Cytoplasmic proteome of Staphylococcus aureus grown in rich or manganese-depleted medium (1 to 182 of 729)

Staphylococcus aureus cultures, both wild type and a strain lacking the small regulatory RNA RsaC, were grown for six hours in BHI broth or in BHI stripped of metals with Chelex, with or without added manganese. Cytoplasmic protein extracts were then profiled by label-free mass spectrometry. Manganese starvation mimics the nutritional immunity a host imposes, and RsaC is a small RNA linked to manganese import and the oxidative stress response.

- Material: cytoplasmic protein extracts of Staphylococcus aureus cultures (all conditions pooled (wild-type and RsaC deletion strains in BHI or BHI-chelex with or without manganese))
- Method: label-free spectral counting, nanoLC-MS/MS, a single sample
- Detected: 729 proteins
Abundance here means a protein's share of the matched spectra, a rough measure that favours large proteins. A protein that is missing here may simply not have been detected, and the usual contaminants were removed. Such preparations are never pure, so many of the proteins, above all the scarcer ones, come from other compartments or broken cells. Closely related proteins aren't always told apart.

{"Rank": 1, "Symbol": "tufA_1", "Accession": "A0A8S1ID62", "Name": "Elongation factor Tu", "Abundance (ppm)": 18000}
{"Rank": 2, "Symbol": "pflB", "Accession": "A0AAX2K0N5", "Name": "Formate acetyltransferase", "Abundance (ppm)": 16000}
{"Rank": 3, "Symbol": "fusA", "Accession": "P68790", "Name": "Elongation factor G", "Abundance (ppm)": 14000}
{"Rank": 4, "Symbol": "mqo2", "Accession": "A0A0D1GIQ2", "Name": "Probable malate:quinone oxidoreductase", "Abundance (ppm)": 13000}
{"Rank": 5, "Symbol": "rpoC_1", "Accession": "A0A8S1I660", "Name": "DNA-directed RNA polymerase subunit beta'", "Abundance (ppm)": 11000}
{"Rank": 6, "Symbol": "eno", "Accession": "O69174", "Name": "Enolase", "Abundance (ppm)": 11000}
{"Rank": 7, "Symbol": "pyk", "Accession": "W8UX29", "Name": "Pyruvate kinase", "Abundance (ppm)": 11000}
{"Rank": 8, "Symbol": "pdhA", "Accession": "W8TMM6", "Name": "Pyruvate dehydrogenase E1 component subunit alpha", "Abundance (ppm)": 10000}
{"Rank": 9, "Symbol": "guaB", "Accession": "A0AAE3D4K0", "Name": "Inosine-5'-monophosphate dehydrogenase", "Abundance (ppm)": 9700}
{"Rank": 10, "Symbol": "dnaK", "Accession": "P45554", "Name": "Chaperone protein DnaK", "Abundance (ppm)": 9600}
{"Rank": 11, "Symbol": "rpoB", "Accession": "A0A0U1MGD9", "Name": "DNA-directed RNA polymerase subunit beta", "Abundance (ppm)": 9600}
{"Rank": 12, "Symbol": "cysK", "Accession": "A0A850FXK9", "Name": "Cysteine synthase", "Abundance (ppm)": 9300}
{"Rank": 13, "Symbol": "asp23", "Accession": "P0A0P8", "Name": "Alkaline shock protein 23", "Abundance (ppm)": 9200}
{"Rank": 14, "Symbol": "gapA", "Accession": "P0A038", "Name": "Glyceraldehyde-3-phosphate dehydrogenase", "Abundance (ppm)": 8500}
{"Rank": 15, "Symbol": "tkt", "Accession": "A0A7Z1N157", "Name": "Transketolase", "Abundance (ppm)": 8400}
{"Rank": 16, "Symbol": "gndA", "Accession": "W8TW35", "Name": "6-phosphogluconate dehydrogenase, decarboxylating", "Abundance (ppm)": 7900}
{"Rank": 17, "Symbol": "pdhD", "Accession": "P0A0E8", "Name": "Dihydrolipoyl dehydrogenase", "Abundance (ppm)": 7700}
{"Rank": 18, "Symbol": "tsf", "Accession": "A0A389V5D9", "Name": "Elongation factor Ts", "Abundance (ppm)": 7600}
{"Rank": 19, "Symbol": "sucC", "Accession": "W8UYB9", "Name": "Succinate--CoA ligase", "Abundance (ppm)": 7500}
{"Rank": 20, "Symbol": "glnA", "Accession": "P0A040", "Name": "Glutamine synthetase", "Abundance (ppm)": 7400}
{"Rank": 21, "Symbol": "rpsC", "Accession": "A0A0D1HMM2", "Name": "Small ribosomal subunit protein uS3", "Abundance (ppm)": 6800}
{"Rank": 22, "Symbol": "mntC", "Accession": "Q8VQS9", "Name": "MntC", "Abundance (ppm)": 6800}
{"Rank": 23, "Symbol": "sucD", "Accession": "A0A0Z0RZ53", "Name": "Succinate--CoA ligase", "Abundance (ppm)": 6700}
{"Rank": 24, "Symbol": "rplB", "Accession": "A0A380EM85", "Name": "Large ribosomal subunit protein uL2", "Abundance (ppm)": 6500}
{"Rank": 25, "Symbol": "ftsH", "Accession": "A0A0E7WS66", "Name": "ATP-dependent zinc metalloprotease FtsH", "Abundance (ppm)": 6400}
{"Rank": 26, "Symbol": "rplM", "Accession": "A0A0D1I3S6", "Name": "Large ribosomal subunit protein uL13", "Abundance (ppm)": 6400}
{"Rank": 27, "Symbol": "fba_1", "Accession": "A0A0D1JNW2", "Name": "Fructose-bisphosphate aldolase", "Abundance (ppm)": 6200}
{"Rank": 28, "Symbol": "rpsE", "Accession": "W8TUC9", "Name": "Small ribosomal subunit protein uS5", "Abundance (ppm)": 5800}
{"Rank": 29, "Symbol": "pdhB", "Accession": "P0A0A3", "Name": "Pyruvate dehydrogenase E1 component subunit beta", "Abundance (ppm)": 5800}
{"Rank": 30, "Symbol": "ahpC", "Accession": "A0A0D1IJ21", "Name": "Alkyl hydroperoxide reductase C", "Abundance (ppm)": 5800}
{"Rank": 31, "Symbol": "pckA", "Accession": "P0C1S4", "Name": "Phosphoenolpyruvate carboxykinase (ATP)", "Abundance (ppm)": 5700}
{"Rank": 32, "Symbol": "gpsB", "Accession": "A0A0U1MMR6", "Name": "Cell cycle protein GpsB", "Abundance (ppm)": 5700}
{"Rank": 33, "Symbol": "fda", "Accession": "A0A0D3QAU1", "Name": "Fructose-bisphosphate aldolase class 1", "Abundance (ppm)": 5700}
{"Rank": 34, "Symbol": "G0X15_02040", "Accession": "A0A6G4J710", "Name": "phosphoglycerate mutase (2,3-diphosphoglycerate-dependent)", "Abundance (ppm)": 5600}
{"Rank": 35, "Symbol": "tig", "Accession": "A0A7Z1S9R4", "Name": "Trigger factor", "Abundance (ppm)": 5500}
{"Rank": 36, "Symbol": "NCTC6133_02088", "Accession": "A0A380DVX8", "Name": "Uncharacterized protein conserved in bacteria", "Abundance (ppm)": 5500}
{"Rank": 37, "Symbol": "rpfA", "Accession": "A0A0U1MMH7", "Name": "Small ribosomal subunit protein bS1", "Abundance (ppm)": 5500}
{"Rank": 38, "Symbol": "purH", "Accession": "A0A0U1MHX6", "Name": "Bifunctional purine biosynthesis protein PurH", "Abundance (ppm)": 5300}
{"Rank": 39, "Symbol": "fhs", "Accession": "A0A8G2HWA6", "Name": "Formate--tetrahydrofolate ligase", "Abundance (ppm)": 5300}
{"Rank": 40, "Symbol": "uspA_2", "Accession": "A0A0D1HD00", "Name": "Universal stress protein", "Abundance (ppm)": 5100}
{"Rank": 41, "Symbol": "pdxS", "Accession": "A0A0U1MEL5", "Name": "Pyridoxal 5'-phosphate synthase subunit PdxS", "Abundance (ppm)": 5100}
{"Rank": 42, "Symbol": "rpmD", "Accession": "W8UVN7", "Name": "Large ribosomal subunit protein uL30", "Abundance (ppm)": 5000}
{"Rank": 43, "Symbol": "katA", "Accession": "Q9L4S1", "Name": "Catalase", "Abundance (ppm)": 4900}
{"Rank": 44, "Symbol": "hu", "Accession": "A0A0D1IX84", "Name": "DNA-binding protein", "Abundance (ppm)": 4800}
{"Rank": 45, "Symbol": "rpsG", "Accession": "A0A0D1HIM3", "Name": "Small ribosomal subunit protein uS7", "Abundance (ppm)": 4700}
{"Rank": 46, "Symbol": "pdhC", "Accession": "Q59821", "Name": "Dihydrolipoyllysine-residue acetyltransferase component of pyruvate dehydrogenase complex", "Abundance (ppm)": 4600}
{"Rank": 47, "Symbol": "ACR79_07135", "Accession": "A0A0D1JTP6", "Name": "Cytosolic protein", "Abundance (ppm)": 4500}
{"Rank": 48, "Symbol": "rocA", "Accession": "A0AAN1ZQQ8", "Name": "1-pyrroline-5-carboxylate dehydrogenase", "Abundance (ppm)": 4400}
{"Rank": 49, "Symbol": "rpsB", "Accession": "A0A8G2HY81", "Name": "Small ribosomal subunit protein uS2", "Abundance (ppm)": 4300}
{"Rank": 50, "Symbol": "guaA_2", "Accession": "A0A0D6GB61", "Name": "GMP synthase [glutamine-hydrolyzing]", "Abundance (ppm)": 4300}
{"Rank": 51, "Symbol": "pyrAB", "Accession": "X5DS33", "Name": "Carbamoyl phosphate synthase large chain", "Abundance (ppm)": 4000}
{"Rank": 52, "Symbol": "CNH36_05600", "Accession": "A0AAU8WRH2", "Name": "Pyruvate carboxylase", "Abundance (ppm)": 4000}
{"Rank": 53, "Symbol": "mvaS", "Accession": "A0A380DX60", "Name": "Hydroxymethylglutaryl-CoA synthase", "Abundance (ppm)": 4000}
{"Rank": 54, "Symbol": "rpsS", "Accession": "A0A0D1GJS3", "Name": "Small ribosomal subunit protein uS19", "Abundance (ppm)": 3900}
{"Rank": 55, "Symbol": "gatB_1", "Accession": "W8TS84", "Name": "Aspartyl/glutamyl-tRNA(Asn/Gln) amidotransferase subunit B", "Abundance (ppm)": 3900}
{"Rank": 56, "Symbol": "rplE", "Accession": "W8TUC3", "Name": "Large ribosomal subunit protein uL5", "Abundance (ppm)": 3900}
{"Rank": 57, "Symbol": "AS572_04045", "Accession": "A0AAP7YV98", "Name": "3-oxoacyl-[acyl-carrier-protein] synthase 2", "Abundance (ppm)": 3900}
{"Rank": 58, "Symbol": "tpiA", "Accession": "P68823", "Name": "Triosephosphate isomerase", "Abundance (ppm)": 3900}
{"Rank": 59, "Symbol": "pgk", "Accession": "P68820", "Name": "Phosphoglycerate kinase", "Abundance (ppm)": 3800}
{"Rank": 60, "Symbol": "adhP", "Accession": "A0A5F0HKR9", "Name": "Alcohol dehydrogenase", "Abundance (ppm)": 3800}
{"Rank": 61, "Symbol": "atpD", "Accession": "A0AB74Q4K2", "Name": "ATP synthase subunit beta", "Abundance (ppm)": 3800}
{"Rank": 62, "Symbol": "pgi", "Accession": "A0AAP7EHB5", "Name": "Glucose-6-phosphate isomerase", "Abundance (ppm)": 3700}
{"Rank": 63, "Symbol": "rpsL", "Accession": "A0A115CJE9", "Name": "Small ribosomal subunit protein uS12", "Abundance (ppm)": 3600}
{"Rank": 64, "Symbol": "rpsD", "Accession": "A0A6B3IL27", "Name": "Small ribosomal subunit protein uS4", "Abundance (ppm)": 3600}
{"Rank": 65, "Symbol": "purA", "Accession": "A0A2B7W1L9", "Name": "Adenylosuccinate synthetase", "Abundance (ppm)": 3500}
{"Rank": 66, "Symbol": "rplK", "Accession": "A0A0D1JCM4", "Name": "Large ribosomal subunit protein uL11", "Abundance (ppm)": 3500}
{"Rank": 67, "Symbol": "thrS", "Accession": "A0AAW4Y8D0", "Name": "Threonine--tRNA ligase", "Abundance (ppm)": 3500}
{"Rank": 68, "Symbol": "lip2", "Accession": "P10335", "Name": "Lipase 2", "Abundance (ppm)": 3500}
{"Rank": 69, "Symbol": "glpD", "Accession": "A0A0D6GSN2", "Name": "Glycerol-3-phosphate dehydrogenase", "Abundance (ppm)": 3500}
{"Rank": 70, "Symbol": "ftsZ", "Accession": "P0A031", "Name": "Cell division protein FtsZ", "Abundance (ppm)": 3500}
{"Rank": 71, "Symbol": "acnA", "Accession": "A0A6B1RPX1", "Name": "Aconitate hydratase", "Abundance (ppm)": 3400}
{"Rank": 72, "Symbol": "rplD", "Accession": "A0AAJ4YX17", "Name": "Large ribosomal subunit protein uL4", "Abundance (ppm)": 3400}
{"Rank": 73, "Symbol": "EIH03_00865", "Accession": "A0AB37XYK5", "Name": "ATP-dependent Clp protease ATP-binding subunit ClpC", "Abundance (ppm)": 3400}
{"Rank": 74, "Symbol": "rplA", "Accession": "A0A0D1HS65", "Name": "Large ribosomal subunit protein uL1", "Abundance (ppm)": 3400}
{"Rank": 75, "Symbol": "atpA", "Accession": "A0A2X2WY80", "Name": "ATP synthase subunit alpha", "Abundance (ppm)": 3400}
{"Rank": 76, "Symbol": "rplC", "Accession": "A0A850G4M4", "Name": "Large ribosomal subunit protein uL3", "Abundance (ppm)": 3400}
{"Rank": 77, "Symbol": "D7S40_06905", "Accession": "A0A641A9C1", "Name": "5'-nucleotidase, lipoprotein e(P4) family", "Abundance (ppm)": 3400}
{"Rank": 78, "Symbol": "rpsF", "Accession": "A0A6G4IRV0", "Name": "Small ribosomal subunit protein bS6", "Abundance (ppm)": 3300}
{"Rank": 79, "Symbol": "eutD", "Accession": "W8USY9", "Name": "Phosphate acetyltransferase", "Abundance (ppm)": 3300}
{"Rank": 80, "Symbol": "serS", "Accession": "A0A641A9E9", "Name": "Serine--tRNA ligase", "Abundance (ppm)": 3300}
{"Rank": 81, "Symbol": "groEL", "Accession": "Q08854", "Name": "Chaperonin GroEL", "Abundance (ppm)": 3300}
{"Rank": 82, "Symbol": "hly", "Accession": "P09616", "Name": "Alpha-hemolysin", "Abundance (ppm)": 3200}
{"Rank": 83, "Symbol": "prsA", "Accession": "A0A380DWX1", "Name": "Foldase protein PrsA", "Abundance (ppm)": 3100}
{"Rank": 84, "Symbol": "rplV", "Accession": "A0A0D1H5C2", "Name": "Large ribosomal subunit protein uL22", "Abundance (ppm)": 3100}
{"Rank": 85, "Symbol": "ileS", "Accession": "P41972", "Name": "Isoleucine--tRNA ligase", "Abundance (ppm)": 3100}
{"Rank": 86, "Symbol": "glmM_1", "Accession": "A0A0D6H967", "Name": "Phosphoglucosamine mutase", "Abundance (ppm)": 3100}
{"Rank": 87, "Symbol": "dra_1", "Accession": "A0A2Y1JHH9", "Name": "Deoxyribose-phosphate aldolase", "Abundance (ppm)": 3000}
{"Rank": 88, "Symbol": "ackA", "Accession": "A0A6B0BLW0", "Name": "Acetate kinase", "Abundance (ppm)": 3000}
{"Rank": 89, "Symbol": "rpsI", "Accession": "A0A380EL04", "Name": "Small ribosomal subunit protein uS9", "Abundance (ppm)": 3000}
{"Rank": 90, "Symbol": "rpsT", "Accession": "A0A8G2HWJ4", "Name": "Small ribosomal subunit protein bS20", "Abundance (ppm)": 3000}
{"Rank": 91, "Symbol": "glyS", "Accession": "A0A0D1HXC4", "Name": "Glycine--tRNA ligase", "Abundance (ppm)": 2900}
{"Rank": 92, "Symbol": "rpsK", "Accession": "A0A0D1FNW3", "Name": "Small ribosomal subunit protein uS11", "Abundance (ppm)": 2900}
{"Rank": 93, "Symbol": "rpsJ", "Accession": "A0A811I1J1", "Name": "Small ribosomal subunit protein uS10", "Abundance (ppm)": 2900}
{"Rank": 94, "Symbol": "purB", "Accession": "A0AAE8PDF9", "Name": "Adenylosuccinate lyase", "Abundance (ppm)": 2900}
{"Rank": 95, "Symbol": "ptsI", "Accession": "P51183", "Name": "Phosphoenolpyruvate-protein phosphotransferase", "Abundance (ppm)": 2800}
{"Rank": 96, "Symbol": "rpmI", "Accession": "A0A0D1H088", "Name": "Large ribosomal subunit protein bL35", "Abundance (ppm)": 2800}
{"Rank": 97, "Symbol": "rplO", "Accession": "A0A0D1JTQ6", "Name": "Large ribosomal subunit protein uL15", "Abundance (ppm)": 2800}
{"Rank": 98, "Symbol": "rpsM", "Accession": "W8U8U6", "Name": "Small ribosomal subunit protein uS13", "Abundance (ppm)": 2800}
{"Rank": 99, "Symbol": "typA", "Accession": "A0A2S6D4S7", "Name": "Large ribosomal subunit assembly factor BipA", "Abundance (ppm)": 2800}
{"Rank": 100, "Symbol": "odhA", "Accession": "P0C601", "Name": "2-oxoglutarate dehydrogenase E1 component", "Abundance (ppm)": 2800}
{"Rank": 101, "Symbol": "pnp", "Accession": "A0A6B0CM52", "Name": "Polyribonucleotide nucleotidyltransferase", "Abundance (ppm)": 2800}
{"Rank": 102, "Symbol": "rpsP", "Accession": "W8U6K4", "Name": "Small ribosomal subunit protein bS16", "Abundance (ppm)": 2700}
{"Rank": 103, "Symbol": "ACR79_08425", "Accession": "X5EJN4", "Name": "Amino acid ABC transporter substrate-binding protein", "Abundance (ppm)": 2700}
{"Rank": 104, "Symbol": "rplU", "Accession": "Q93EP0", "Name": "Large ribosomal subunit protein bL21", "Abundance (ppm)": 2700}
{"Rank": 105, "Symbol": "rplF", "Accession": "W8U3X2", "Name": "Large ribosomal subunit protein uL6", "Abundance (ppm)": 2700}
{"Rank": 106, "Symbol": "upp", "Accession": "A0A2X2K665", "Name": "Uracil phosphoribosyltransferase", "Abundance (ppm)": 2700}
{"Rank": 107, "Symbol": "gatA", "Accession": "Q9RF07", "Name": "Glutamyl-tRNA(Gln) amidotransferase subunit A", "Abundance (ppm)": 2700}
{"Rank": 108, "Symbol": "ald", "Accession": "A0AAW4Y497", "Name": "Alanine dehydrogenase", "Abundance (ppm)": 2700}
{"Rank": 109, "Symbol": "atl_1", "Accession": "A0A659ZZW3", "Name": "Bifunctional autolysin", "Abundance (ppm)": 2600}
{"Rank": 110, "Symbol": "glyA", "Accession": "A0A6A9GYI9", "Name": "Serine hydroxymethyltransferase", "Abundance (ppm)": 2600}
{"Rank": 111, "Symbol": "sapep", "Accession": "A0AAP7BZI3", "Name": "Mn(2+)-dependent dipeptidase Sapep", "Abundance (ppm)": 2600}
{"Rank": 112, "Symbol": "rplS", "Accession": "A0A0D1I5G9", "Name": "Large ribosomal subunit protein bL19", "Abundance (ppm)": 2600}
{"Rank": 113, "Symbol": "rpsH", "Accession": "A0A0D1IEZ8", "Name": "Small ribosomal subunit protein uS8", "Abundance (ppm)": 2600}
{"Rank": 114, "Symbol": "ytxG", "Accession": "W8UWZ6", "Name": "DUF948 domain-containing protein", "Abundance (ppm)": 2600}
{"Rank": 115, "Symbol": "A0A380ELF0", "Accession": "A0A380ELF0", "Name": "NADP-dependent malic enzyme", "Abundance (ppm)": 2600}
{"Rank": 116, "Symbol": "rpmEB", "Accession": "W8TRP5", "Name": "Large ribosomal subunit protein bL31B", "Abundance (ppm)": 2600}
{"Rank": 117, "Symbol": "rpoA", "Accession": "A0A0D1GTM7", "Name": "DNA-directed RNA polymerase subunit alpha", "Abundance (ppm)": 2600}
{"Rank": 118, "Symbol": "purL", "Accession": "A0A8G2HXL3", "Name": "Phosphoribosylformylglycinamidine synthase subunit PurL", "Abundance (ppm)": 2600}
{"Rank": 119, "Symbol": "rpmA", "Accession": "A0ABF7PGN3", "Name": "Large ribosomal subunit protein bL27", "Abundance (ppm)": 2600}
{"Rank": 120, "Symbol": "deoD_2", "Accession": "A0AB74Q2T6", "Name": "Purine nucleoside phosphorylase DeoD-type", "Abundance (ppm)": 2600}
{"Rank": 121, "Symbol": "adhE", "Accession": "A0A0D6GK98", "Name": "Aldehyde-alcohol dehydrogenase", "Abundance (ppm)": 2500}
{"Rank": 122, "Symbol": "folD", "Accession": "A0A2X2JT03", "Name": "Bifunctional protein FolD", "Abundance (ppm)": 2500}
{"Rank": 123, "Symbol": "NCTC8317_01962", "Accession": "A0AB74Q2Z8", "Name": "Leukocidin S subunit", "Abundance (ppm)": 2500}
{"Rank": 124, "Symbol": "pbp2", "Accession": "A0A6F8Z5L1", "Name": "Penicillin binding protein 2", "Abundance (ppm)": 2500}
{"Rank": 125, "Symbol": "D7S40_00205", "Accession": "A0A641AAT6", "Name": "Type II NADH:quinone oxidoreductase", "Abundance (ppm)": 2500}
{"Rank": 126, "Symbol": "ilvE", "Accession": "A0A8G2I0A6", "Name": "Branched-chain-amino-acid aminotransferase", "Abundance (ppm)": 2400}
{"Rank": 127, "Symbol": "codY", "Accession": "A0A0U1MJ76", "Name": "Global transcriptional regulator CodY", "Abundance (ppm)": 2300}
{"Rank": 128, "Symbol": "menB", "Accession": "X5E2H8", "Name": "1,4-dihydroxy-2-naphthoyl-CoA synthase", "Abundance (ppm)": 2300}
{"Rank": 129, "Symbol": "lysS", "Accession": "Q53638", "Name": "Lysine--tRNA ligase", "Abundance (ppm)": 2300}
{"Rank": 130, "Symbol": "gudB", "Accession": "W8TMZ7", "Name": "Glutamate dehydrogenase", "Abundance (ppm)": 2300}
{"Rank": 131, "Symbol": "QU38_05305", "Accession": "A0AA40JP48", "Name": "2-hydroxyacid dehydrogenase", "Abundance (ppm)": 2300}
{"Rank": 132, "Symbol": "ppaC", "Accession": "W8TS62", "Name": "Probable manganese-dependent inorganic pyrophosphatase", "Abundance (ppm)": 2200}
{"Rank": 133, "Symbol": "rplJ", "Accession": "A0A6G4JCX3", "Name": "Large ribosomal subunit protein uL10", "Abundance (ppm)": 2200}
{"Rank": 134, "Symbol": "rplW", "Accession": "W8TUB4", "Name": "Large ribosomal subunit protein uL23", "Abundance (ppm)": 2200}
{"Rank": 135, "Symbol": "NCTC7878_03350", "Accession": "A0A166EAB0", "Name": "Lipoprotein", "Abundance (ppm)": 2200}
{"Rank": 136, "Symbol": "purC", "Accession": "A0A6G4QPY1", "Name": "Phosphoribosylaminoimidazole-succinocarboxamide synthase", "Abundance (ppm)": 2200}
{"Rank": 137, "Symbol": "rplL", "Accession": "A0A380DMU4", "Name": "Large ribosomal subunit protein bL12", "Abundance (ppm)": 2100}
{"Rank": 138, "Symbol": "E1948_01930", "Accession": "A0A2W2MPT1", "Name": "FAA hydrolase family protein", "Abundance (ppm)": 2100}
{"Rank": 139, "Symbol": "lctE", "Accession": "A0AAJ4YWH0", "Name": "L-lactate dehydrogenase", "Abundance (ppm)": 2100}
{"Rank": 140, "Symbol": "glmS", "Accession": "A0A6H4DNN9", "Name": "Glutamine--fructose-6-phosphate aminotransferase [isomerizing]", "Abundance (ppm)": 2100}
{"Rank": 141, "Symbol": "gyrB", "Accession": "P0A0K8", "Name": "DNA gyrase subunit B", "Abundance (ppm)": 2100}
{"Rank": 142, "Symbol": "pox5", "Accession": "A0AAE2ZX88", "Name": "Pyruvate oxidase", "Abundance (ppm)": 2100}
{"Rank": 143, "Symbol": "frr", "Accession": "P68786", "Name": "Ribosome-recycling factor", "Abundance (ppm)": 2100}
{"Rank": 144, "Symbol": "rplX", "Accession": "A0AB72W8L7", "Name": "Large ribosomal subunit protein uL24", "Abundance (ppm)": 2100}
{"Rank": 145, "Symbol": "rplN", "Accession": "A0A0D1HYX5", "Name": "Large ribosomal subunit protein uL14", "Abundance (ppm)": 2000}
{"Rank": 146, "Symbol": "ychF", "Accession": "A0A380EEK2", "Name": "Ribosome-binding ATPase YchF", "Abundance (ppm)": 2000}
{"Rank": 147, "Symbol": "ilvA_1", "Accession": "X5DUS6", "Name": "L-threonine dehydratase catabolic TdcB", "Abundance (ppm)": 2000}
{"Rank": 148, "Symbol": "secA1", "Accession": "A0A2I7Y7E4", "Name": "Protein translocase subunit SecA", "Abundance (ppm)": 2000}
{"Rank": 149, "Symbol": "drm", "Accession": "W8TSV1", "Name": "Phosphopentomutase", "Abundance (ppm)": 2000}
{"Rank": 150, "Symbol": "ldh2", "Accession": "A0A5S9I544", "Name": "L-lactate dehydrogenase", "Abundance (ppm)": 2000}
{"Rank": 151, "Symbol": "fabG", "Accession": "A0A0U1MIT4", "Name": "3-oxoacyl-[acyl-carrier-protein] reductase", "Abundance (ppm)": 2000}
{"Rank": 152, "Symbol": "purD", "Accession": "A0AAE8TJ87", "Name": "Phosphoribosylamine--glycine ligase", "Abundance (ppm)": 2000}
{"Rank": 153, "Symbol": "BN1321_130035", "Accession": "A0A0U1MEQ7", "Name": "Putative pyridoxal phosphate-dependent acyltransferase", "Abundance (ppm)": 2000}
{"Rank": 154, "Symbol": "divIVA", "Accession": "W8TU72", "Name": "Cell division protein DivIVA", "Abundance (ppm)": 2000}
{"Rank": 155, "Symbol": "hutU", "Accession": "A0AAJ4YWY3", "Name": "Urocanate hydratase", "Abundance (ppm)": 1900}
{"Rank": 156, "Symbol": "fabD", "Accession": "Q93QD4", "Name": "Malonyl CoA-acyl carrier protein transacylase", "Abundance (ppm)": 1900}
{"Rank": 157, "Symbol": "asnC", "Accession": "X5EHJ0", "Name": "Asparagine--tRNA ligase", "Abundance (ppm)": 1900}
{"Rank": 158, "Symbol": "ACR79_04065", "Accession": "X5DRS2", "Name": "Lipoprotein", "Abundance (ppm)": 1900}
{"Rank": 159, "Symbol": "CNH36_02175", "Accession": "A0AAU8WLX8", "Name": "DNA-binding protein", "Abundance (ppm)": 1900}
{"Rank": 160, "Symbol": "zwf", "Accession": "A0A5S9I3W4", "Name": "Glucose-6-phosphate 1-dehydrogenase", "Abundance (ppm)": 1900}
{"Rank": 161, "Symbol": "rpmC", "Accession": "A0A0D1IHY2", "Name": "Large ribosomal subunit protein uL29", "Abundance (ppm)": 1900}
{"Rank": 162, "Symbol": "gapB", "Accession": "A0A0U1MMM9", "Name": "Glyceraldehyde-3-phosphate dehydrogenase", "Abundance (ppm)": 1900}
{"Rank": 163, "Symbol": "pfkA", "Accession": "A0A8G2M8I9", "Name": "ATP-dependent 6-phosphofructokinase", "Abundance (ppm)": 1900}
{"Rank": 164, "Symbol": "qoxA", "Accession": "A0A6B0BP84", "Name": "Probable quinol oxidase subunit 2", "Abundance (ppm)": 1800}
{"Rank": 165, "Symbol": "infB", "Accession": "A0A0U1MJB0", "Name": "Translation initiation factor IF-2", "Abundance (ppm)": 1800}
{"Rank": 166, "Symbol": "clpX", "Accession": "A0A0U1MMK6", "Name": "ATP-dependent Clp protease ATP-binding subunit ClpX", "Abundance (ppm)": 1800}
{"Rank": 167, "Symbol": "rplT", "Accession": "A0A0D1IHK1", "Name": "Large ribosomal subunit protein bL20", "Abundance (ppm)": 1800}
{"Rank": 168, "Symbol": "xpt", "Accession": "A0A0D1J8C4", "Name": "Xanthine phosphoribosyltransferase", "Abundance (ppm)": 1800}
{"Rank": 169, "Symbol": "tpx", "Accession": "A0A145KYP6", "Name": "Thiol peroxidase", "Abundance (ppm)": 1800}
{"Rank": 170, "Symbol": "NCTC5664_02000", "Accession": "A0A380DW69", "Name": "Gamma-hemolysin component B", "Abundance (ppm)": 1800}
{"Rank": 171, "Symbol": "yaaK", "Accession": "A0A0D1IGC7", "Name": "Nucleoid-associated protein ACR79_13280", "Abundance (ppm)": 1800}
{"Rank": 172, "Symbol": "gltX", "Accession": "A0A6B0CTA8", "Name": "Glutamate--tRNA ligase", "Abundance (ppm)": 1800}
{"Rank": 173, "Symbol": "ACR79_09060", "Accession": "A0A2C6ML27", "Name": "Alkyl hydroperoxide reductase subunit F", "Abundance (ppm)": 1700}
{"Rank": 174, "Symbol": "ispD2", "Accession": "A0A0D1G5D3", "Name": "Ribitol-5-phosphate cytidylyltransferase", "Abundance (ppm)": 1700}
{"Rank": 175, "Symbol": "D7S40_13385", "Accession": "A0A641A321", "Name": "Pyrimidine-nucleoside phosphorylase", "Abundance (ppm)": 1700}
{"Rank": 176, "Symbol": "rplP", "Accession": "A0A0D1GFD2", "Name": "Large ribosomal subunit protein uL16", "Abundance (ppm)": 1700}
{"Rank": 177, "Symbol": "hchA", "Accession": "A0A6G4N1J8", "Name": "Protein/nucleic acid deglycase HchA", "Abundance (ppm)": 1700}
{"Rank": 178, "Symbol": "CV021_17735", "Accession": "A0A6B5DET3", "Name": "Ferrichrome ABC transporter substrate-binding protein", "Abundance (ppm)": 1700}
{"Rank": 179, "Symbol": "GAY51_06155", "Accession": "A0A6A9GXM1", "Name": "Transaldolase", "Abundance (ppm)": 1700}
{"Rank": 180, "Symbol": "rnjA", "Accession": "A0A0D1IM32", "Name": "Ribonuclease J", "Abundance (ppm)": 1700}
{"Rank": 181, "Symbol": "prs_1", "Accession": "A0A0D1I0H4", "Name": "Ribose-phosphate pyrophosphokinase", "Abundance (ppm)": 1700}
{"Rank": 182, "Symbol": "mgrA", "Accession": "P0C1S0", "Name": "HTH-type transcriptional regulator MgrA", "Abundance (ppm)": 1700}

Translation factors (EF-Tu, EF-G, EF-Ts) and central carbon metabolism dominate the top, including glycolytic enzymes, all subunits of pyruvate dehydrogenase and the anaerobic enzyme formate acetyltransferase. The manganese-binding lipoprotein MntC of the MntABC importer ranks high, alongside the antioxidant enzymes catalase and alkyl hydroperoxide reductase. Because cultures from manganese-replete and manganese-starved media are combined, levels of metal-responsive proteins reflect a mix of conditions.